## Homo sapiens SLC12A2, Solute carrier family 12 member 2 (entries 1 to 269 of 808)

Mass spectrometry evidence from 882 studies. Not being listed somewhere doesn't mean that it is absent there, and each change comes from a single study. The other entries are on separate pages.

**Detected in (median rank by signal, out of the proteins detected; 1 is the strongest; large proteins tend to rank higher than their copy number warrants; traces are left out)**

* LS180 cells — #80 of 11000 (1 study)
* patient-derived glioblastoma cells — #94 of 4100 (1 study)
* transplanted colon organoids — #120 of 4700 (1 study)
* SW1463 cells — #170 of 8600 (1 study)
* prostate tumor orthograft (Homo sapiens with Mus musculus) — #100 of 3000 (1 study)
* colon organoids — #110 of 3300 (3 studies, 51 to 1300)
* MKN45 cells — #100 of 2400 (1 study)
* NCM460 cells — #93 of 1300 (1 study)
* KM12L4a cells — #210 of 5600 (1 study)
* GP2d cells — #220 of 6200 (1 study)
* LS174T cells — #210 of 4700 (2 studies, 140 to 290)
* prostate cancer organoids — #270 of 7100 (1 study)
* HT-29 cells — #290 of 7100 (6 studies, 97 to 3500)
* Calu-3 cells (Homo sapiens with Severe acute respiratory syndrome coronavirus 2) — #330 of 7400 (4 studies, 290 to 870)
* LS1034 cells — #380 of 7900 (1 study)
* colorectal adenoma — #320 of 5200 (2 studies, 220 to 410)
* A549-hACE2 cells — #370 of 6700 (1 study)
* colorectal cancer organoids — #380 of 6200 (3 studies, 72 to 550)
* A549-hACE2 cells (Homo sapiens with Severe acute respiratory syndrome coronavirus 2) — #400 of 6700 (1 study)
* patient-derived tumoroids — #400 of 6600 (1 study)
* AGS cells — #430 of 5300 (3 studies, 330 to 920)
* DLD-1 cells — #370 of 3800 (9 studies, middle half 330 to 620)
* COR-L24 cells — #550 of 8500 (1 study)
* Calu-3 cells — #530 of 7400 (2 studies, 190 to 860)
* brainstem — #400 of 4000 (1 study)
* NUGC-4 cells — #310 of 2300 (1 study)
* A549 cells (Homo sapiens with Simian adenovirus Y25 with Severe acute respiratory syndrome coronavirus 2) — #530 of 6400 (1 study)
* ABC-1 cells — #420 of 3300 (1 study)
* SW48 cells — #440 of 3400 (1 study)
* endothelial cells — #510 of 4300 (1 study)
* MFM223 and MDA-MB-231 cells — #650 of 6900 (1 study)
* KM12SM cells — #650 of 6700 (1 study)
* nasal mucosa — #400 of 2400 (2 studies, 390 to 410)
* prefrontal cortex — #760 of 8500 (1 study)
* KM12C cells — #690 of 6800 (1 study)
* D283 Med cells — #830 of 9600 (1 study)
* colon goblet cells — #730 of 6800 (1 study)
* MDA-MB-468 cells — #710 of 6200 (4 studies, 300 to 1900)
* glioma stem cells — #780 of 7000 (3 studies, 610 to 1900)
* premotor cortex — #570 of 3700 (1 study)
* SNU-C5 cells (Homo sapiens with Escherichia coli) — #900 of 9100 (1 study)
* KM12 cells — #710 of 5500 (2 studies, 660 to 750)
* colorectal tumor — #610 of 4000 (5 studies, 100 to 770)
* mesangial cells — #810 of 6800 (1 study)
* SNU-C5 cells — #880 of 8000 (1 study)
* ileum — #590 of 3500 (1 study)
* Flp-In T-REx 293 cells — #910 of 8300 (1 study)
* motor cortex — #550 of 3000 (1 study)
* sensorimotor cortex — #570 of 3200 (1 study)
* urothelial tumoroids — #620 of 3800 (1 study)
* substantia nigra — #580 of 3200 (4 studies, 420 to 1100)
* MCF7 and T47D cells — #880 of 7400 (1 study)
* urothelial tumor cells — #640 of 3700 (1 study)
* internal thoracic artery endothelial cells — #600 of 3000 (1 study)
* colon mucosa — #690 of 3700 (4 studies, 450 to 1100)
* KYSE-270 cells — #1000 of 8300 (1 study)
* colon — #760 of 4400 (7 studies, 370 to 1100)
* enteroids — #920 of 6300 (1 study)
* dermal lymphatic endothelial cells — #790 of 4600 (1 study)
* cerebral cortex — #910 of 5500 (5 studies, 540 to 1700)
* tear fluid and conjunctival cells — #410 of 1100 (1 study)
* sweat — #380 of 920 (2 studies, 370 to 380)
* esophagus — #960 of 5800 (3 studies, 810 to 2000)
* A549 cells (Homo sapiens with Influenza A virus) — #1100 of 7100 (4 studies, 680 to 1400)
* gastric cancer cell lines — #1100 of 7500 (1 study)
* A549 cells — #1000 of 6300 (28 studies, middle half 870 to 1600)
* ovarian clear cell carcinoma cells — #1000 of 6100 (1 study)
* 1321N1 cells — #1300 of 11000 (1 study)
* Huh7 cells (Homo sapiens with SARS coronavirus) — #1100 of 6500 (1 study)
* PC-3 cells — #1100 of 6400 (9 studies, middle half 780 to 1800)
* SK-MEL-28 cells — #1400 of 11000 (1 study)
* cultured breast cell line — #1200 of 6900 (1 study)
* SU.86.86 cells — #1300 of 7900 (1 study)
* liver metastasis — #1200 of 7000 (1 study)
* HPAC cells — #710 of 2400 (3 studies, 440 to 810)
* exocrine pancreas parenchyma — #1100 of 5900 (1 study)
* white matter — #810 of 3100 (4 studies, 530 to 1500)
* A549 cells (Homo sapiens with Severe acute respiratory syndrome coronavirus 2) — #980 of 4500 (3 studies, 640 to 1100)
* intestinal organoids — #500 of 1200 (2 studies, 280 to 730)
* OV231 cells — #1200 of 7200 (1 study)
* PEO1 cells — #1200 of 6300 (1 study)
* jejunal enteroids — #1200 of 6700 (1 study)
* bile duct — #1000 of 4600 (1 study)
* middle temporal gyrus — #850 of 3200 (1 study)
* T-REx-293 cells — #1300 of 7100 (2 studies, 1100 to 1400)
* 293T cells (Homo sapiens with Severe acute respiratory syndrome coronavirus 2) — #1300 of 7600 (1 study)
* neural progenitor cells — #1300 of 7500 (2 studies, 500 to 2200)
* NUGC cells — #740 of 2200 (1 study)
* glioblastoma stem cells — #850 of 2900 (2 studies, 690 to 1000)
* intestine — #770 of 2400 (2 studies, 230 to 1300)
* N/TERT-1 keratinocytes — #1300 of 6900 (1 study)
* iPSC-derived neural cells — #1500 of 8300 (1 study)
* BT-549 cells — #1200 of 5900 (4 studies, 850 to 2600)
* A673 cells — #1200 of 5900 (2 studies, 420 to 2100)
* GSC456 glioblastoma stem cells — #1400 of 7000 (1 study)
* cervical squamous cell carcinoma cells — #1300 of 6300 (1 study)
* trophectoderm-like cells — #1500 of 8600 (1 study)
* temporal cortex — #1100 of 4800 (2 studies, 1000 to 1200)
* NB1 cells — #1500 of 8300 (2 studies, 1200 to 1800)
* RD cells — #1500 of 7700 (2 studies, 1200 to 1700)
* Huh7 cells — #1400 of 7300 (10 studies, middle half 1100 to 1600)
* CFPAC-1 cells — #800 of 2300 (1 study)
* OCI-Ly1 cells — #1500 of 7900 (1 study)
* Caco-2 cells (Homo sapiens with Severe acute respiratory syndrome coronavirus 2) — #1200 of 4900 (3 studies, 820 to 2200)
* OVCAR-3 cells — #1500 of 7300 (3 studies, 450 to 1500)
* pancreatic stroma — #1200 of 5300 (1 study)
* olfactory bulb — #1000 of 3300 (1 study)
* A549 cells (Homo sapiens with Influenza B virus) — #1300 of 5300 (1 study)
* iPSC-derived astrocytes (Homo sapiens with JC polyomavirus) — #1500 of 7600 (1 study)
* glioblastoma cells — #1500 of 6800 (4 studies, 560 to 2000)
* MCF7-TR cells — #650 of 1300 (1 study)
* skin — #980 of 2900 (7 studies, 530 to 1800)
* entorhinal cortex — #1300 of 4800 (1 study)
* breast lobules — #550 of 900 (1 study)
* HaCaT cells — #1600 of 7500 (4 studies, 1200 to 2200)
* SCaBER cells — #1400 of 5400 (1 study)
* iPSC-derived neuronal cells — #1600 of 7600 (1 study)
* LNCaP AI cells — #1500 of 6700 (1 study)
* U251 cells — #1400 of 5400 (3 studies, 1300 to 1600)
* MCF-7 cells — #1300 of 5000 (27 studies, middle half 860 to 1700)
* 293T cells — #1400 of 5400 (2 studies, 1300 to 1500)
* proximal tubular epithelial cells — #1500 of 6400 (1 study)
* ERα-CALUX cells — #1300 of 4700 (1 study)
* Huh7 cells (Homo sapiens with MERS coronavirus) — #1600 of 6900 (1 study)
* hippocampus — #1300 of 4200 (3 studies, 1200 to 2200)
* HEK293 Flp-In cells — #1800 of 8400 (1 study)
* K029A cells — #1600 of 6600 (1 study)
* SW620 cells — #1400 of 5000 (6 studies, 1100 to 2000)
* MKN cells — #940 of 2200 (1 study)
* glioblastoma tumor — #1100 of 3100 (1 study)
* 22Rv1 cells — #1600 of 6000 (5 studies, 270 to 3100)
* head and neck squamous cell carcinoma tumor — #1900 of 9200 (1 study)
* HCCLM3 cells — #1600 of 5800 (1 study)
* olfactory mucosa — #1200 of 3300 (1 study)
* endothelial colony forming cells — #1900 of 8300 (1 study)
* RH36 cells — #1300 of 4300 (1 study)
* trigeminal ganglion — #990 of 2300 (1 study)
* proximal colon — #820 of 1600 (1 study)
* induced neurons — #1700 of 6700 (4 studies, 870 to 2400)
* Ishikawa cells — #1500 of 5400 (2 studies)
* HD-MB03 cells — #1400 of 4300 (2 studies, 980 to 1800)
* pancreatic cancer cells — #1700 of 6300 (3 studies, 1000 to 3000)
* prostate cancer cells — #1400 of 4500 (4 studies, 660 to 3300)
* HFE145 cells — #1000 of 2400 (1 study)
* A549 cells (Homo sapiens with Human adenovirus C serotype 5) — #1600 of 5600 (1 study)
* perirhinal cortex — #1500 of 4900 (1 study)
* hepatic stellate cells — #1800 of 6400 (1 study)
* iPSC-derived neurons — #1900 of 7500 (4 studies, 1900 to 4100)
* Huh7 cells (Homo sapiens with Severe acute respiratory syndrome coronavirus 2) — #1700 of 5900 (2 studies, 1300 to 2100)
* lentoid bodies — #2100 of 8700 (1 study)
* SaOS-2 cells — #1600 of 5400 (2 studies, 1300 to 1900)
* Caco-2 cells — #1700 of 5700 (4 studies, 830 to 4700)
* craniopharyngioma — #1600 of 5300 (1 study)
* MEL202 R625G-DEG cells — #2000 of 7900 (1 study)
* CA1 region of hippocampus — #1600 of 5300 (1 study)
* A549-ACE2 cells — #1700 of 5700 (3 studies, 420 to 2400)
* meningioma — #1000 of 2100 (1 study)
* ascending colon — #1100 of 2300 (1 study)
* neuroepithelial stem cells — #1300 of 3200 (1 study)
* jejunal mucosa — #1800 of 6400 (1 study)
* nasal epithelium ALI culture (Homo sapiens with Severe acute respiratory syndrome coronavirus 2) — #1500 of 4300 (1 study)
* distal colon — #910 of 1600 (1 study)
* brain — #1500 of 4500 (4 studies, 760 to 2500)
* nasal epithelium ALI culture — #1500 of 4300 (1 study)
* JJN-3 cells — #2100 of 8400 (1 study)
* LPS141 cells — #1900 of 6600 (1 study)
* HCT116 cells — #1800 of 5800 (27 studies, middle half 1400 to 2300)
* Hep3B2.1-7 cells — #1900 of 6600 (1 study)
* EA.hy926 cells — #2100 of 7900 (2 studies, 1500 to 2700)
* lung microvascular endothelial cells — #1600 of 4600 (1 study)
* cerebellum — #1500 of 3700 (4 studies, 840 to 2400)
* tumor — #1900 of 6200 (1 study)
* HCT-15 cells — #1800 of 5900 (2 studies, 760 to 2900)
* OV81.2 cells — #2000 of 7200 (1 study)
* HEK293 cells — #1900 of 6000 (45 studies, middle half 1500 to 2500)
* A549-ACE2 cells (Homo sapiens with Severe acute respiratory syndrome-related coronavirus) — #1800 of 5700 (1 study)
* breast — #2000 of 6600 (2 studies, 1300 to 2700)
* blood outgrowth endothelial cells — #2200 of 8300 (1 study)
* terminal ileum — #950 of 1500 (1 study)
* U2OS cells — #2000 of 6400 (15 studies, middle half 1400 to 2300)
* NCI-H929 cells — #2300 of 8500 (1 study)
* LNCaP cells — #1900 of 6000 (7 studies, 930 to 2400)
* A2780 cells — #2000 of 6300 (2 studies, 1600 to 2400)
* Huh-7 Lunet cells — #1300 of 2700 (1 study)
* RERF-LC-KJ cells — #1400 of 3300 (1 study)
* parietal cortex — #1500 of 3700 (1 study)
* Capan-2 cells — #1800 of 4900 (1 study)
* HFF-1 cells — #2100 of 7200 (2 studies, 1900 to 2400)
* cultured cancer cells — #2300 of 8300 (1 study)
* MRC-5 cells (Homo sapiens with Simian adenovirus Y25 with Severe acute respiratory syndrome coronavirus 2) — #2000 of 5900 (1 study)
* SW480 and SW620 cells — #1500 of 3700 (1 study)
* MRC-5 cells — #2000 of 5900 (1 study)
* BT-474 cells — #2000 of 5800 (4 studies, 1300 to 3200)
* frontal cortex — #1600 of 3900 (4 studies, 1200 to 2400)
* iPSC-derived astrocytes — #2100 of 6900 (3 studies, 930 to 2300)
* HT-1080 cells — #2400 of 8500 (2 studies, 2100 to 2700)
* Hs 578T cells — #1900 of 5600 (2 studies, 1600 to 2300)
* PSN1 cells — #2400 of 8900 (1 study)
* VCaP cells — #2100 of 6300 (2 studies, 1600 to 2500)
* TT cells — #2400 of 8100 (1 study)
* tear fluid — #1500 of 3100 (4 studies, 570 to 1900)
* A549-ACE2 cells (Homo sapiens with Severe acute respiratory syndrome coronavirus 2) — #2000 of 5700 (3 studies, 640 to 2400)
* WM239A cells — #2200 of 7200 (1 study)
* neural stem cells — #2400 of 8400 (2 studies, 1600 to 3300)
* pancreatic cancer cell lines — #1600 of 3500 (1 study)
* NIH:OVCAR-3 cells — #1900 of 4900 (1 study)
* granulosa cells — #1700 of 4000 (4 studies, 1500 to 2000)
* occipital cortex — #1600 of 3800 (1 study)
* NCI-H1568 cells — #2300 of 7200 (1 study)
* duodenum — #1000 of 1500 (1 study)
* Ramos cells — #2200 of 6700 (2 studies, 1900 to 2600)
* HUVEC — #2400 of 7500 (4 studies, 2300 to 3200)
* kidney tubular epithelial cells — #2600 of 9200 (1 study)
* MCF10A cells — #2200 of 6300 (7 studies, 1400 to 2600)
* ARPE-19 cells — #2200 of 6600 (2 studies, 1700 to 2700)
* renal proximal tubular epithelial cells — #2400 of 7500 (1 study)
* HEK293T cells — #2200 of 6300 (30 studies, middle half 1700 to 2500)
* H441 cells — #2400 of 7700 (2 studies, 2400 to 2500)
* MNT-1 cells — #2100 of 5800 (2 studies)
* renal proximal tubular epithelial cells (Homo sapiens with BK polyomavirus) — #2400 of 7500 (1 study)
* OE33 cells — #1900 of 4600 (2 studies, 1600 to 2200)
* KGN cells — #1900 of 4600 (2 studies, 1800 to 2000)
* OE19 cells — #1600 of 3200 (1 study)
* pancreatic tumor — #2500 of 8200 (2 studies, 2000 to 3000)
* tumor pericytes — #2100 of 5600 (1 study)
* iPSC-derived retinal pigment epithelium — #2400 of 7600 (1 study)
* cardiac endothelial cells — #2600 of 8400 (1 study)
* hepatic progenitor cells — #1700 of 3400 (1 study)
* breast tumor — #1800 of 3900 (6 studies, 380 to 2200)
* PNT1A cells — #2100 of 5300 (1 study)
* HBLAK cells — #1400 of 2400 (1 study)
* LX-2 cells — #2500 of 7300 (2 studies, 1700 to 3200)
* SNU-423 cells — #2400 of 6600 (1 study)
* BT-20 cells — #2600 of 8100 (1 study)
* soleus muscle — #2200 of 5800 (1 study)
* T-ALL cells — #2500 of 7500 (1 study)
* adrenal gland — #2300 of 6300 (3 studies, 1100 to 2700)
* intestinal epithelial cell monolayers — #2200 of 5500 (1 study)
* hESC-derived organoids — #2500 of 7200 (1 study)
* skeletal muscle — #1900 of 4200 (3 studies, 640 to 2800)
* HEK293A cells — #2000 of 4400 (1 study)
* aortic endothelial cells — #2300 of 6100 (2 studies, 820 to 3800)
* iPSC-derived cortical neurons — #2200 of 5500 (2 studies, 1700 to 2700)
* urothelial cells — #2600 of 7500 (1 study)
* MDA-MB-415 cells — #1900 of 4000 (1 study)
* pancreas — #2400 of 6300 (2 studies, 1000 to 3800)
* SW1990 cells — #2500 of 7000 (1 study)
* osteoblasts — #2500 of 7100 (1 study)
* urothelial cells (Homo sapiens with BK polyomavirus) — #2600 of 7500 (1 study)
* bone marrow mesenchymal stem cells — #2500 of 7100 (1 study)
* low-grade serous ovarian carcinoma cell lines — #2200 of 5500 (1 study)
* aortic smooth muscle cells — #2200 of 5300 (1 study)
* QBI-293 cells — #2500 of 7000 (1 study)
* SW480 cells — #2500 of 6700 (8 studies, middle half 1600 to 3300)
* bladder cancer cell lines — #2100 of 4900 (1 study)
* myotubes — #1800 of 3500 (2 studies, 1500 to 2100)
* A375 cells — #2400 of 6000 (13 studies, middle half 1800 to 3000)
* coronary artery smooth muscle cells — #1900 of 3800 (1 study)
* embryonic stem cells — #2600 of 7200 (5 studies, 1600 to 3500)
* temporal lobe — #1900 of 3800 (1 study)
* liver sinusoidal endothelial cells — #2500 of 6800 (1 study)
* MIA PaCa-2 cells — #2500 of 6800 (5 studies, 2300 to 3300)
* cortical organoids — #2100 of 4900 (3 studies, 2000 to 3500)
* fibroblasts (Homo sapiens with Human betaherpesvirus 5) — #2500 of 6900 (1 study)
* giant cell tumor of bone cells — #2600 of 7000 (1 study)
* hTERT RPE-1 cells — #2600 of 7100 (3 studies, 2100 to 2900)
* OVSAHO cells — #2200 of 5000 (1 study)
* high-grade glioma — #2100 of 4600 (1 study)
* ovarian tumor — #2600 of 7300 (3 studies, 2200 to 4100)